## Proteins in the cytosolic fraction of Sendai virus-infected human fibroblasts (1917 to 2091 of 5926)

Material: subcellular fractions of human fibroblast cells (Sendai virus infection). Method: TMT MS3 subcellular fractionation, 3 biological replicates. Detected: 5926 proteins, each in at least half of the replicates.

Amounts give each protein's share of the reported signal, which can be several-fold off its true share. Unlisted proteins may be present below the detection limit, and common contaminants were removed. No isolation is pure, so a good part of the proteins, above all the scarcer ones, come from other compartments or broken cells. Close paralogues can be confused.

gene_name,description,amount (%),annotated_in
SCFD1,Sec1 family domain-containing protein 1,0.011,cytoplasm and endoplasmic reticulum
RIF1,Telomere-associated protein RIF1,0.011,nucleus and chromosome
KIF2A,Kinesin-like protein KIF2A,0.011,cytoplasm and cytoskeleton
PML,Protein PML,0.011,nucleus and nucleoplasm
UCK2,Uridine-cytidine kinase 2,0.011,
CDK4,Cyclin-dependent kinase 4,0.011,cytoplasm and nucleus
BRIP1,Fanconi anemia group J protein,0.011,nucleus and cytoplasm
PITHD1,PITH domain-containing protein 1,0.011,cytoplasm
TOLLIP,Toll-interacting protein,0.011,cytoplasm and endosome
CDK2,Cyclin-dependent kinase 2,0.011,cytoplasm and cytoskeleton
GSK3A,Glycogen synthase kinase-3 alpha,0.011,
SPR,Sepiapterin reductase,0.011,cytoplasm
ARHGEF18,Rho guanine nucleotide exchange factor 18,0.011,cytoplasm and cytoskeleton
CYFIP1,Cytoplasmic FMR1-interacting protein 1,0.011,cytoplasm and perinuclear region
BOLA2,BolA-like protein 2,0.011,cytoplasm and nucleus
CAMK4,Calcium/calmodulin-dependent protein kinase type IV,0.011,cytoplasm and nucleus
NUP37,Nucleoporin Nup37,0.011,chromosome and centromere
ZNF622,Cytoplasmic 60S subunit biogenesis factor ZNF622,0.011,cytoplasm and nucleus
MAGED1,Melanoma-associated antigen D1,0.011,cytoplasm and cell membrane
NAXD,ATP-dependent (S)-NAD(P)H-hydrate dehydratase,0.011,mitochondrion
WDR82,WD repeat-containing protein 82,0.011,nucleus and chromosome
FNTB,Protein farnesyltransferase subunit beta,0.011,
PRDX3,"Thioredoxin-dependent peroxide reductase, mitochondrial",0.011,mitochondrion and cytoplasm
POLD2,DNA polymerase delta subunit 2,0.011,nucleus
NT5C,"5'(3')-deoxyribonucleotidase, cytosolic type",0.011,cytoplasm
LONP1,"Lon protease homolog, mitochondrial",0.011,mitochondrion
RLIG1,RNA ligase 1,0.011,
NTAN1,Protein N-terminal asparagine amidohydrolase,0.011,cytoplasm
SVIL,Supervillin,0.011,cell membrane and cytoplasm
OSBPL11,Oxysterol-binding protein-related protein 11,0.011,late endosome membrane and Golgi
SMTN,Smoothelin,0.011,cytoplasm and cytoskeleton
SRP19,Signal recognition particle 19 kDa protein,0.011,cytoplasm and nucleus
ERO1A,ERO1-like protein alpha,0.011,endoplasmic reticulum and Golgi
PDCL,Phosducin-like protein,0.011,cell projection and cilium
ZNRD2,Protein ZNRD2,0.011,cytoplasm
CMTR1,Cap-specific mRNA (nucleoside-2'-O-)-methyltransferase 1,0.011,nucleus
THADA,tRNA (32-2'-O)-methyltransferase regulator THADA,0.011,
CXorf38,Uncharacterized protein CXorf38,0.011,
RPL30,Large ribosomal subunit protein eL30,0.011,cytoplasm
SMG8,Nonsense-mediated mRNA decay factor SMG8,0.011,
NUFIP2,FMR1-interacting protein NUFIP2,0.011,nucleus and cytoplasm
TDP1,Tyrosyl-DNA phosphodiesterase 1,0.011,nucleus and cytoplasm
SAMD4B,Protein Smaug homolog 2,0.011,cytoplasm and nucleus
TXLNA,Alpha-taxilin,0.011,
COMT,Catechol O-methyltransferase,0.011,cytoplasm and cell membrane
FKBP9,Peptidyl-prolyl cis-trans isomerase FKBP9,0.011,endoplasmic reticulum
ERP44,Endoplasmic reticulum resident protein 44,0.011,endoplasmic reticulum
ERP29,Endoplasmic reticulum resident protein 29,0.011,endoplasmic reticulum and melanosome
BDH2,Dehydrogenase/reductase SDR family member 6,0.011,cytoplasm
TCF25,Ribosome quality control complex subunit TCF25,0.011,nucleus and cytoplasm
CYRIB,CYFIP-related Rac1 interactor B,0.011,membrane and mitochondrion
ILF2,Interleukin enhancer-binding factor 2,0.011,nucleus and nucleolus
KIF2C,Kinesin-like protein KIF2C,0.011,cytoplasm and cytoskeleton
P4HA2,Prolyl 4-hydroxylase subunit alpha-2,0.011,endoplasmic reticulum
LSM1,U6 snRNA-associated Sm-like protein LSm1,0.011,cytoplasm and p-body
PARVA,Alpha-parvin,0.011,cell junction and focal adhesion
ARRB1,Beta-arrestin-1,0.011,cytoplasm and nucleus
BACH1,Transcription regulator protein BACH1,0.011,nucleus
SYNRG,Synergin gamma,0.011,cytoplasm and Golgi
VPS50,Syndetin,0.011,recycling endosome and membrane
PHLDB2,Pleckstrin homology-like domain family B member 2,0.011,cytoplasm and cell cortex
GMFB,Glia maturation factor beta,0.011,
TIAL1,Nucleolysin TIAR,0.011,nucleus and cytoplasm
YBX3,Y-box-binding protein 3,0.011,cytoplasm and nucleus
MAGOHB,Protein mago nashi homolog 2,0.011,nucleus
ZNF330,Zinc finger protein 330,0.011,nucleus and nucleolus
RPL18,Large ribosomal subunit protein eL18,0.011,cytoplasm and cytosol
ARHGEF28,Rho guanine nucleotide exchange factor 28,0.011,cytoplasm and cell membrane
WWTR1,WW domain-containing transcription regulator protein 1,0.011,nucleus and cytoplasm
METTL3,N(6)-adenosine-methyltransferase catalytic subunit METTL3,0.011,nucleus and cytoplasm
ZC2HC1A,Zinc finger C2HC domain-containing protein 1A,0.011,
PPP4R2,Serine/threonine-protein phosphatase 4 regulatory subunit 2,0.011,cytoplasm and cytoskeleton
RPL22,Large ribosomal subunit protein eL22,0.011,cytoplasm
PLEKHO2,Pleckstrin homology domain-containing family O member 2,0.011,
MASTL,Serine/threonine-protein kinase greatwall,0.011,cytoplasm and cytoskeleton
CCDC80,Coiled-coil domain-containing protein 80,0.011,secreted and extracellular space
EPN1,Epsin-1,0.011,cytoplasm and cell membrane
PELO,Protein pelota homolog,0.011,cytoplasm
EPS8L2,Epidermal growth factor receptor kinase substrate 8-like protein 2,0.011,cytoplasm and cell projection
WASH2P,WAS protein family homolog 2,0.011,early endosome membrane and recycling endosome membrane
PEX19,Peroxisomal biogenesis factor 19,0.011,cytoplasm and peroxisome
GLS,"Glutaminase kidney isoform, mitochondrial",0.011,mitochondrion and cytoplasm
GINS4,DNA replication complex GINS protein SLD5,0.011,nucleus and chromosome
ANKRD52,Serine/threonine-protein phosphatase 6 regulatory ankyrin repeat subunit C,0.011,
POGLUT3,Protein O-glucosyltransferase 3,0.011,endoplasmic reticulum
PRKCB,Protein kinase C beta type,0.011,cytoplasm and nucleus
JCAD,Junctional cadherin 5-associated protein,0.011,cell junction and adherens junction
LRCH3,DISP complex protein LRCH3,0.011,cytoplasm
COPS7A,COP9 signalosome complex subunit 7a,0.011,cytoplasm and nucleus
FANCI,Fanconi anemia group I protein,0.011,nucleus and cytoplasm
BOP1,Ribosome biogenesis protein BOP1,0.011,nucleus and nucleolus
HMGB3,High mobility group protein B3,0.011,nucleus and chromosome
LARP6,La-related protein 6,0.011,cytoplasm and nucleus
UBTF,Nucleolar transcription factor 1,0.011,nucleus and nucleolus
PRPF3,U4/U6 small nuclear ribonucleoprotein Prp3,0.011,nucleus
CTBP1,C-terminal-binding protein 1,0.011,cytoplasm and nucleus
CHMP2A,Charged multivesicular body protein 2a,0.011,late endosome membrane and nucleus
GIT1,ARF GTPase-activating protein GIT1,0.011,cytoplasm and synapse
CYB5R3,NADH-cytochrome b5 reductase 3,0.011,endoplasmic reticulum and mitochondrion
ALDH2,"Aldehyde dehydrogenase, mitochondrial",0.011,mitochondrion
SSH1,Protein phosphatase Slingshot homolog 1,0.011,cytoplasm and cytoskeleton
NUDT2,Bis(5'-nucleosyl)-tetraphosphatase [asymmetrical],0.011,
ARHGAP12,Rho GTPase-activating protein 12,0.011,
PYCR3,Pyrroline-5-carboxylate reductase 3,0.011,cytoplasm
CHMP2B,Charged multivesicular body protein 2b,0.011,cytoplasm and cytosol
NMT1,Glycylpeptide N-tetradecanoyltransferase 1,0.011,cytoplasm and cytosol
TRUB1,Pseudouridylate synthase TRUB1,0.011,nucleus and cytoplasm
CEP290,Centrosomal protein of 290 kDa,0.01,cytoplasm and cytoskeleton
NOL3,Nucleolar protein 3,0.01,nucleus and nucleolus
RPTOR,Regulatory-associated protein of mTOR,0.01,lysosome and cytoplasm
LHPP,Phospholysine phosphohistidine inorganic pyrophosphate phosphatase,0.01,cytoplasm and nucleus
METTL13,eEF1A lysine and N-terminal methyltransferase,0.01,cytoplasm and nucleus
COPS8,COP9 signalosome complex subunit 8,0.01,cytoplasm and nucleus
ELP4,Elongator complex protein 4,0.01,cytoplasm and nucleus
POLA2,DNA polymerase alpha subunit B,0.01,nucleus
COLGALT1,Procollagen galactosyltransferase 1,0.01,endoplasmic reticulum
KLC4,Kinesin light chain 4,0.01,cytoplasm and cytoskeleton
GCC1,GRIP and coiled-coil domain-containing protein 1,0.01,cytoplasm and Golgi
CDKN2C,Cyclin-dependent kinase 4 inhibitor C,0.01,
KNL1,Outer kinetochore KNL1 complex subunit KNL1,0.01,nucleus and chromosome
CHML,Rab proteins geranylgeranyltransferase component A 2,0.01,cytoplasm and cytosol
TRMT1,tRNA (guanine(26)-N(2))-dimethyltransferase,0.01,mitochondrion and nucleus
SH3RF1,E3 ubiquitin-protein ligase SH3RF1,0.01,cytoplasm and perinuclear region
TES,Testin,0.01,cytoplasm and cell junction
GPKOW,G-patch domain and KOW motifs-containing protein,0.01,nucleus
RIOK3,Serine/threonine-protein kinase RIO3,0.01,cytoplasm
NUBP1,Cytosolic Fe-S cluster assembly factor NUBP1,0.01,cytoplasm and nucleus
UBL7,Ubiquitin-like protein 7,0.01,
MOCS2,Molybdopterin synthase catalytic subunit,0.01,cytoplasm and cytosol
UNC119B,Protein unc-119 homolog B,0.01,cell projection and cilium
FCHSD1,F-BAR and double SH3 domains protein 1,0.01,cytoplasm and perikaryon
NCDN,Neurochondrin,0.01,cytoplasm and cytosol
SAMD9,Sterile alpha motif domain-containing protein 9,0.01,cytoplasm
MRTFB,Myocardin-related transcription factor B,0.01,nucleus
PIK3C2A,Phosphatidylinositol 4-phosphate 3-kinase C2 domain-containing subunit alpha,0.01,cell membrane and cytoplasmic vesicle
DCTPP1,dCTP pyrophosphatase 1,0.01,mitochondrion and nucleus
ERBIN,Erbin,0.01,cell junction and hemidesmosome
DDX23,Probable ATP-dependent RNA helicase DDX23,0.01,nucleus and chromosome
RPS21,Small ribosomal subunit protein eS21,0.01,cytoplasm and cytosol
TJAP1,Tight junction-associated protein 1,0.01,Golgi and cell junction
GTF3C5,General transcription factor 3C polypeptide 5,0.01,nucleus
COASY,Bifunctional coenzyme A synthase,0.01,cytoplasm and mitochondrion
HPF1,Histone PARylation factor 1,0.01,chromosome and nucleus
NTMT1,N-terminal Xaa-Pro-Lys N-methyltransferase 1,0.01,nucleus
FARSA,Phenylalanine--tRNA ligase alpha subunit,0.01,cytoplasm
FAM118B,Protein FAM118B,0.01,nucleus and cajal body
RPA3,Replication protein A 14 kDa subunit,0.01,nucleus
NUP188,Nucleoporin NUP188,0.01,nucleus and nuclear pore complex
FXR2,RNA-binding protein FXR2,0.01,cytoplasm and cytoplasmic ribonucleoprotein granule
LOXL2,Lysyl oxidase homolog 2,0.01,secreted and extracellular space
C5orf22,UPF0489 protein C5orf22,0.01,
ENAH,Protein enabled homolog,0.01,cytoplasm and cytoskeleton
RAC1,Ras-related C3 botulinum toxin substrate 1,0.01,cell membrane and melanosome
ARHGEF11,Rho guanine nucleotide exchange factor 11,0.01,cytoplasm and membrane
MICALL1,MICAL-like protein 1,0.01,recycling endosome membrane and late endosome membrane
PSME3IP1,PSME3-interacting protein,0.01,nucleus
DOHH,Deoxyhypusine hydroxylase,0.01,
RNMT,mRNA cap guanine-N(7) methyltransferase,0.01,nucleus
DDX24,ATP-dependent RNA helicase DDX24,0.01,cytoplasm and nucleus
SEPTIN7,Septin-7,0.01,cytoplasm and chromosome
RNF14,E3 ubiquitin-protein ligase RNF14,0.01,cytoplasm and nucleus
EIF1B,Eukaryotic translation initiation factor 1b,0.01,
RBCK1,RanBP-type and C3HC4-type zinc finger-containing protein 1,0.01,
DHX36,ATP-dependent DNA/RNA helicase DHX36,0.01,nucleus and cytoplasm
TGS1,Trimethylguanosine synthase,0.01,cytoplasm and nucleus
RFC4,Replication factor C subunit 4,0.01,nucleus
POLR1A,DNA-directed RNA polymerase I subunit RPA1,0.01,nucleus and nucleolus
FRMD4A,FERM domain-containing protein 4A,0.01,cytoplasm and cytoskeleton
EXOSC8,Exosome complex component RRP43,0.01,cytoplasm and nucleus
TRIM56,E3 ubiquitin-protein ligase TRIM56,0.01,cytoplasm
CS,"Citrate synthase, mitochondrial",0.01,mitochondrion
YTHDF3,YTH domain-containing family protein 3,0.01,cytoplasm and cytosol
RPS5,Small ribosomal subunit protein uS7,0.01,cytoplasm and nucleus
ASAP2,"Arf-GAP with SH3 domain, ANK repeat and PH domain-containing protein 2",0.01,cytoplasm and Golgi
TAX1BP3,Tax1-binding protein 3,0.01,cytoplasm and nucleus